# pep12, Syntaxin pep12, Schizosaccharomyces pombe [O94651]

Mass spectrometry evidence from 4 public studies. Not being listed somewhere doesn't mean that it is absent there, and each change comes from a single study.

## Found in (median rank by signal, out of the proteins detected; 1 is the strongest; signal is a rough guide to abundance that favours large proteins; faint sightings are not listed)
- cultured cells: rank 1600 of 3000 (2 studies, 1200 to 2000)

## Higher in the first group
- phosphate-free medium for 4 h vs before starvation — Schizosaccharomyces pombe whole-cell lysates — 1.5-fold
- phosphate-free medium for 8 h vs before starvation — Schizosaccharomyces pombe whole-cell lysates — 1.8-fold
- phosphate-free medium for 12 h vs before starvation — Schizosaccharomyces pombe whole-cell lysates — 1.9-fold
- phosphate-free medium for 24 h vs before starvation — Schizosaccharomyces pombe whole-cell lysates — 2-fold
- phosphate starvation for 12 h vs phosphate-replete medium — culture medium of Schizosaccharomyces pombe cells grown in defined synthetic medium for 12 h — 1.9-fold (n=3)